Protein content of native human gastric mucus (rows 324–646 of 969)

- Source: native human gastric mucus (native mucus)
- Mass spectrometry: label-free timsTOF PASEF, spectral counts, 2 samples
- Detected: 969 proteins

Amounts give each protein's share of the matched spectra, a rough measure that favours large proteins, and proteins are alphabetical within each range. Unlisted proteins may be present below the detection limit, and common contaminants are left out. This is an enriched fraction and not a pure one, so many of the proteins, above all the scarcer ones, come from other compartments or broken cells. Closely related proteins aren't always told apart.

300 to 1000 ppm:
- AADAC (Arylacetamide deacetylase)
- ABCC3 (ATP-binding cassette sub-family C member 3)
- ABCD3 (ATP-binding cassette sub-family D member 3)
- ACAA2 (3-ketoacyl-CoA thiolase, mitochondrial)
- ACADM (Medium-chain specific acyl-CoA dehydrogenase, mitochondrial)
- ACADS (Short-chain specific acyl-CoA dehydrogenase, mitochondrial)
- ACSS1 (Acetyl-coenzyme A synthetase 2-like, mitochondrial)
- ACTA1 (Actin, alpha skeletal muscle)
- AHNAK (Neuroblast differentiation-associated protein AHNAK)
- AHSG (Alpha-2-HS-glycoprotein)
- AK2 (Adenylate kinase 2, mitochondrial)
- AKR7A2 (Aflatoxin B1 aldehyde reductase member 2)
- ANXA1 (Annexin A1)
- AP1B1 (AP-1 complex subunit beta-1)
- AP2M1 (AP-2 complex subunit mu)
- APCS (Serum amyloid P-component)
- APEH (Acylamino-acid-releasing enzyme)
- APOH (Beta-2-glycoprotein 1)
- ARCN1 (Coatomer subunit delta)
- ARF3 (ADP-ribosylation factor 3)
- ARF4 (ADP-ribosylation factor 4)
- ARL6IP5 (PRA1 family protein 3)
- ARPC4 (Actin-related protein 2/3 complex subunit 4)
- ASL (Argininosuccinate lyase)
- ATIC (Bifunctional purine biosynthesis protein ATIC)
- ATP5PO (ATP synthase peripheral stalk subunit OSCP, mitochondrial)
- BCAP31 (B-cell receptor-associated protein 31)
- BCAS1 (Breast carcinoma-amplified sequence 1)
- BCAT2 (Branched-chain-amino-acid aminotransferase, mitochondrial)
- C11orf54 (Ester hydrolase C11orf54)
- C1QBP (Complement component 1 Q subcomponent-binding protein, mitochondrial)
- C9 (Complement component C9)
- CA9 (Carbonic anhydrase 9)
- CALM1 (Calmodulin-1)
- CAMK2D (Calcium/calmodulin-dependent protein kinase type II subunit delta)
- CAPN2 (Calpain-2 catalytic subunit)
- CAPN5 (Calpain-5)
- CAPN9 (Calpain-9)
- CAPNS1 (Calpain small subunit 1)
- CAPZA1 (F-actin-capping protein subunit alpha-1)
- CAPZA2 (F-actin-capping protein subunit alpha-2)
- CCDC47 (PAT complex subunit CCDC47)
- CCT2 (T-complex protein 1 subunit beta)
- CCT3 (T-complex protein 1 subunit gamma)
- CCT4 (T-complex protein 1 subunit delta)
- CCT7 (T-complex protein 1 subunit eta)
- CCT8 (T-complex protein 1 subunit theta)
- CD63 (CD63 antigen)
- CDC42 (Cell division control protein 42 homolog)
- CDH1 (Cadherin-1)
- CFB (Complement factor B)
- CLDN18 (Claudin-18)
- CLU (Clusterin)
- CMPK1 (UMP-CMP kinase)
- COL18A1 (Collagen alpha-1(XVIII) chain)
- COPB1 (Coatomer subunit beta)
- COPG1 (Coatomer subunit gamma-1)
- COTL1 (Coactosin-like protein)
- COX5A (Cytochrome c oxidase subunit 5A, mitochondrial)
- CPT2 (Carnitine O-palmitoyltransferase 2, mitochondrial)
- CST3 (Cystatin-C)
- CSTB (Cystatin-B)
- CTNNB1 (Catenin beta-1)
- CTSS (Cathepsin S)
- CYB5A (Cytochrome b5)
- CYB5R3 (NADH-cytochrome b5 reductase 3)
- CYC1 (Cytochrome c1, heme protein, mitochondrial)
- DCXR (L-xylulose reductase)
- DDAH1 (N(G),N(G)-dimethylarginine dimethylaminohydrolase 1)
- DDX17 (Probable ATP-dependent RNA helicase DDX17)
- DDX39B (Spliceosome RNA helicase DDX39B)
- DHX9 (ATP-dependent RNA helicase A)
- DLAT (Dihydrolipoyllysine-residue acetyltransferase component of pyruvate dehydrogenase complex, mitochondrial)
- DLST (Dihydrolipoyllysine-residue succinyltransferase component of 2-oxoglutarate dehydrogenase complex, mitochondrial)
- DNAJB11 (DnaJ homolog subfamily B member 11)
- DUOX2 (Dual oxidase 2)
- ECHS1 (Enoyl-CoA hydratase, mitochondrial)
- ECI1 (Enoyl-CoA delta isomerase 1, mitochondrial)
- EIF3B (Eukaryotic translation initiation factor 3 subunit B)
- EMILIN1 (EMILIN-1)
- ENTPD5 (Nucleoside diphosphate phosphatase ENTPD5)
- ERAP1 (Endoplasmic reticulum aminopeptidase 1)
- ERGIC1 (Endoplasmic reticulum-Golgi intermediate compartment protein 1)
- ERMP1 (Endoplasmic reticulum metallopeptidase 1)
- ERO1A (ERO1-like protein alpha)
- ETFDH (Electron transfer flavoprotein-ubiquinone oxidoreductase, mitochondrial)
- FABP3 (Fatty acid-binding protein, heart)
- FAM3C (Protein FAM3C)
- FBP2 (Fructose-1,6-bisphosphatase isozyme 2)
- GALNT3 (Polypeptide N-acetylgalactosaminyltransferase 3)
- GALNT6 (Polypeptide N-acetylgalactosaminyltransferase 6)
- GALNT7 (N-acetylgalactosaminyltransferase 7)
- GDPD3 (Lysophospholipase D GDPD3)
- GFUS (GDP-L-fucose synthase)
- GLO1 (Lactoylglutathione lyase)
- GLOD4 (Glyoxalase domain-containing protein 4)
- GNAI3 (Guanine nucleotide-binding protein G(i) subunit alpha-3)
- GOLM1 (Golgi membrane protein 1)
- GRHPR (Glyoxylate reductase/hydroxypyruvate reductase)
- GSTA1 (Glutathione S-transferase A1)
- GSTO1 (Glutathione S-transferase omega-1)
- H1-0 (Histone H1.0)
- H1-5 (Histone H1.5)
- H3C1 (Histone H3.1)
- HACD3 (Very-long-chain (3R)-3-hydroxyacyl-CoA dehydratase 3)
- HEBP2 (Heme-binding protein 2)
- HLA-B (HLA class I histocompatibility antigen, B alpha chain)
- HLA-C (HLA class I histocompatibility antigen, C alpha chain)
- HMGB1 (High mobility group protein B1)
- HMGCL (Hydroxymethylglutaryl-CoA lyase, mitochondrial)
- HNRNPA1 (Heterogeneous nuclear ribonucleoprotein A1)
- HNRNPA3 (Heterogeneous nuclear ribonucleoprotein A3)
- HNRNPC (Heterogeneous nuclear ribonucleoproteins C1/C2)
- HNRNPD (Heterogeneous nuclear ribonucleoprotein D0)
- HNRNPF (Heterogeneous nuclear ribonucleoprotein F)
- HNRNPH3 (Heterogeneous nuclear ribonucleoprotein H3)
- HNRNPL (Heterogeneous nuclear ribonucleoprotein L)
- HNRNPM (Heterogeneous nuclear ribonucleoprotein M)
- HNRNPR (Heterogeneous nuclear ribonucleoprotein R)
- HNRNPU (Heterogeneous nuclear ribonucleoprotein U)
- HNRNPUL2 (Heterogeneous nuclear ribonucleoprotein U-like protein 2)
- HPRT1 (Hypoxanthine-guanine phosphoribosyltransferase)
- HSD17B10 (3-hydroxyacyl-CoA dehydrogenase type-2)
- HSD17B12 (Very-long-chain 3-oxoacyl-CoA reductase)
- HSD17B2 (17-beta-hydroxysteroid dehydrogenase type 2)
- HSPB1 (Heat shock protein beta-1)
- IGLC2 (Immunoglobulin lambda constant 2)
- IMMT (MICOS complex subunit MIC60)
- ISOC1 (Isochorismatase domain-containing protein 1)
- ITGB4 (Integrin beta-4)
- ITPR3 (Inositol 1,4,5-trisphosphate-gated calcium channel ITPR3)
- JCHAIN (Immunoglobulin J chain)
- JUP (Junction plakoglobin)
- KNG1 (Kininogen-1)
- LAP3 (Cytosol aminopeptidase)
- LASP1 (LIM and SH3 domain protein 1)
- LGALS1 (Galectin-1)
- LLGL2 (LLGL scribble cell polarity complex component 2)
- LMAN2 (Vesicular integral-membrane protein VIP36)
- LMNB1 (Lamin-B1)
- LRG1 (Leucine-rich alpha-2-glycoprotein)
- LRPPRC (Leucine-rich PPR motif-containing protein, mitochondrial)
- LTA4H (Leukotriene A-4 hydrolase)
- LUM (Lumican)
- MAT2A (S-adenosylmethionine synthase isoform type-2)
- MCCC2 (Methylcrotonoyl-CoA carboxylase beta chain, mitochondrial)
- ME1 (NADP-dependent malic enzyme)
- MGST3 (Glutathione S-transferase 3, mitochondrial)
- MLEC (Malectin)
- MOGS (Mannosyl-oligosaccharide glucosidase)
- MPO (Myeloperoxidase)
- MPST (3-mercaptopyruvate sulfurtransferase)
- MSN (Moesin)
- MT-CO2 (Cytochrome c oxidase subunit 2)
- MTCH2 (Mitochondrial carrier homolog 2)
- MUC1 (Mucin-1)
- MYDGF (Myeloid-derived growth factor)
- MYO6 (Unconventional myosin-VI)
- NAMPT (Nicotinamide phosphoribosyltransferase)
- NANS (N-acetylneuraminate-9-phosphate synthase)
- NAPRT (Nicotinate phosphoribosyltransferase)
- NARS1 (Asparagine--tRNA ligase, cytoplasmic)
- NCEH1 (Neutral cholesterol ester hydrolase 1)
- NDUFA9 (NADH dehydrogenase [ubiquinone] 1 alpha subcomplex subunit 9, mitochondrial)
- NDUFS3 (NADH dehydrogenase [ubiquinone] iron-sulfur protein 3, mitochondrial)
- NIPSNAP3A (Protein NipSnap homolog 3A)
- NOMO3 (BOS complex subunit NOMO3)
- NPEPPS (Puromycin-sensitive aminopeptidase)
- NPM1 (Nucleophosmin)
- P0DOX2 (Immunoglobulin alpha-2 heavy chain)
- PA2G4 (Proliferation-associated protein 2G4)
- PABPC1 (Polyadenylate-binding protein 1)
- PBLD (Phenazine biosynthesis-like domain-containing protein)
- PCBP1 (Poly(rC)-binding protein 1)
- PCCA (Propionyl-CoA carboxylase alpha chain, mitochondrial)
- PCCB (Propionyl-CoA carboxylase beta chain, mitochondrial)
- PCK2 (Phosphoenolpyruvate carboxykinase [GTP], mitochondrial)
- PCYOX1 (Prenylcysteine oxidase 1)
- PDCD6IP (Programmed cell death 6-interacting protein)
- PDHA1 (Pyruvate dehydrogenase E1 component subunit alpha, somatic form, mitochondrial)
- PDXK (Pyridoxal kinase)
- PFKP (ATP-dependent 6-phosphofructokinase, platelet type)
- PGM1 (Phosphoglucomutase-1)
- PGRMC2 (Membrane-associated progesterone receptor component 2)
- PIGR (Polymeric immunoglobulin receptor)
- PLG (Plasminogen)
- PLS1 (Plastin-1)
- PLXNB2 (Plexin-B2)
- POF1B (Protein POF1B)
- POR (NADPH--cytochrome P450 reductase)
- PPA2 (Inorganic pyrophosphatase 2, mitochondrial)
- PRDX3 (Thioredoxin-dependent peroxide reductase, mitochondrial)
- PRDX4 (Peroxiredoxin-4)
- PRKCSH (Glucosidase 2 subunit beta)
- PRPF8 (Pre-mRNA-processing-splicing factor 8)
- PSMA1 (Proteasome subunit alpha type-1)
- PSMA2 (Proteasome subunit alpha type-2)
- PSMA3 (Proteasome subunit alpha type-3)
- PSMA4 (Proteasome subunit alpha type-4)
- PSMA5 (Proteasome subunit alpha type-5)
- PSMA6 (Proteasome subunit alpha type-6)
- PSMA7 (Proteasome subunit alpha type-7)
- PSMB1 (Proteasome subunit beta type-1)
- PSMB4 (Proteasome subunit beta type-4)
- PSMB8 (Proteasome subunit beta type-8)
- PSME1 (Proteasome activator complex subunit 1)
- PTBP1 (Polypyrimidine tract-binding protein 1)
- PTMA (Prothymosin alpha)
- RAB10 (Ras-related protein Rab-10)
- RAB14 (Ras-related protein Rab-14)
- RAB27B (Ras-related protein Rab-27B)
- RAB2A (Ras-related protein Rab-2A)
- RAB5C (Ras-related protein Rab-5C)
- RAC1 (Ras-related C3 botulinum toxin substrate 1)
- RALA (Ras-related protein Ral-A)
- RAN (GTP-binding nuclear protein Ran)
- RDH12 (Retinol dehydrogenase 12)
- RNASE1 (Ribonuclease pancreatic)
- RNPEP (Aminopeptidase B)
- RPL10 (Large ribosomal subunit protein uL16)
- RPL11 (Large ribosomal subunit protein uL5)
- RPL13 (Large ribosomal subunit protein eL13)
- RPL13A (Large ribosomal subunit protein uL13)
- RPL14 (Large ribosomal subunit protein eL14)
- RPL15 (Large ribosomal subunit protein eL15)
- RPL17 (Large ribosomal subunit protein uL22)
- RPL18 (Large ribosomal subunit protein eL18)
- RPL19 (Large ribosomal subunit protein eL19)
- RPL21 (Large ribosomal subunit protein eL21)
- RPL23 (Large ribosomal subunit protein uL14)
- RPL23A (Large ribosomal subunit protein uL23)
- RPL24 (Large ribosomal subunit protein eL24)
- RPL26 (Large ribosomal subunit protein uL24)
- RPL27 (Large ribosomal subunit protein eL27)
- RPL27A (Large ribosomal subunit protein uL15)
- RPL28 (Large ribosomal subunit protein eL28)
- RPL30 (Large ribosomal subunit protein eL30)
- RPL31 (Large ribosomal subunit protein eL31)
- RPL32 (Large ribosomal subunit protein eL32)
- RPL5 (Large ribosomal subunit protein uL18)
- RPL7A (Large ribosomal subunit protein eL8)
- RPL8 (Large ribosomal subunit protein uL2)
- RPLP2 (Large ribosomal subunit protein P2)
- RPS12 (Small ribosomal subunit protein eS12)
- RPS13 (Small ribosomal subunit protein uS15)
- RPS14 (Small ribosomal subunit protein uS11)
- RPS16 (Small ribosomal subunit protein uS9)
- RPS17 (Small ribosomal subunit protein eS17)
- RPS18 (Small ribosomal subunit protein uS13)
- RPS19 (Small ribosomal subunit protein eS19)
- RPS20 (Small ribosomal subunit protein uS10)
- RPS27 (Small ribosomal subunit protein eS27)
- RPS5 (Small ribosomal subunit protein uS7)
- RPS7 (Small ribosomal subunit protein eS7)
- RPS8 (Small ribosomal subunit protein eS8)
- RRBP1 (Ribosome-binding protein 1)
- RUVBL1 (RuvB-like 1)
- S100A11 (Protein S100-A11)
- S100A6 (Protein S100-A6)
- S100A9 (Protein S100-A9)
- S100P (Protein S100-P)
- SAMM50 (Sorting and assembly machinery component 50 homolog)
- SCARB2 (Lysosome membrane protein 2)
- SCP2 (Sterol carrier protein 2)
- SDHB (Succinate dehydrogenase [ubiquinone] iron-sulfur subunit, mitochondrial)
- SEC61A1 (Protein transport protein Sec61 subunit alpha isoform 1)
- SERPING1 (Plasma protease C1 inhibitor)
- SET (Protein SET)
- SFPQ (Splicing factor, proline- and glutamine-rich)
- SFXN1 (Sideroflexin-1)
- SLC25A1 (Tricarboxylate transport protein, mitochondrial)
- SLC25A11 (Mitochondrial 2-oxoglutarate/malate carrier protein)
- SLC25A13 (Electrogenic aspartate/glutamate antiporter SLC25A13, mitochondrial)
- SLC25A20 (Mitochondrial carnitine/acylcarnitine carrier protein)
- SLC5A5 (Sodium/iodide cotransporter)
- SND1 (Staphylococcal nuclease domain-containing protein 1)
- SOD1 (Superoxide dismutase [Cu-Zn])
- SPTLC2 (Serine palmitoyltransferase 2)
- SRC (Proto-oncogene tyrosine-protein kinase Src)
- SRSF1 (Serine/arginine-rich splicing factor 1)
- SSR1 (Translocon-associated protein subunit alpha)
- SSR4 (Translocon-associated protein subunit delta)
- ST13 (Hsc70-interacting protein)
- STOML2 (Stomatin-like protein 2, mitochondrial)
- SULT1B1 (Sulfotransferase 1B1)
- SURF4 (Surfeit locus protein 4)
- TECR (Very-long-chain enoyl-CoA reductase)
- TESC (Calcineurin B homologous protein 3)
- TFF1 (Trefoil factor 1)
- TFRC (Transferrin receptor protein 1)
- TLN1 (Talin-1)
- TM9SF2 (Transmembrane 9 superfamily member 2)
- TM9SF3 (Transmembrane 9 superfamily member 3)
- TMED2 (Transmembrane emp24 domain-containing protein 2)
- TMED4 (Transmembrane emp24 domain-containing protein 4)
- TMED9 (Transmembrane emp24 domain-containing protein 9)
- TMT1A (Thiol S-methyltransferase TMT1A)
- TOP1 (DNA topoisomerase 1)
- TPM4 (Tropomyosin alpha-4 chain)
- TPT1 (Translationally-controlled tumor protein)
- TSPO (Translocator protein)
- TTR (Transthyretin)
- TUBA4A (Tubulin alpha-4A chain)
- TUBB4B (Tubulin beta-4B chain)
- TXNDC5 (Thioredoxin domain-containing protein 5)
- TXNRD1 (Thioredoxin reductase 1, cytoplasmic)
- UBE2N (Ubiquitin-conjugating enzyme E2 N)
- UBE2V1 (Ubiquitin-conjugating enzyme E2 variant 1)
- UGT1A6 (UDP-glucuronosyltransferase 1A6)
- UQCRFS1 (Cytochrome b-c1 complex subunit Rieske, mitochondrial)
- VAPA (Vesicle-associated membrane protein-associated protein A)
- VASP (Vasodilator-stimulated phosphoprotein)
- VDAC3 (Non-selective voltage-gated ion channel VDAC3)
- VILL (Villin-like protein)
- VSIG1 (V-set and immunoglobulin domain-containing protein 1)
- VSIG2 (V-set and immunoglobulin domain-containing protein 2)
- VTN (Vitronectin)
- WARS1 (Tryptophan--tRNA ligase, cytoplasmic)
- XRCC5 (X-ray repair cross-complementing protein 5)
- XRCC6 (X-ray repair cross-complementing protein 6)
- YWHAB (14-3-3 protein beta/alpha)
- YWHAE (14-3-3 protein epsilon)
- YWHAH (14-3-3 protein eta)